# CoA 16:0

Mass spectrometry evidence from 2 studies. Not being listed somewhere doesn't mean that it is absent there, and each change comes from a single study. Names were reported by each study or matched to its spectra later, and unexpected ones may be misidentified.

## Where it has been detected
- cerebral cortex (Mus musculus)	1 study
- liver (Mus musculus)	1 study
- heart (Rattus norvegicus)	1 study
- liver (Rattus norvegicus)	1 study

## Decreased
- liver of male C57BL/6J mice | aged (112 weeks) vs young (8 weeks) | 1.9x (n=5)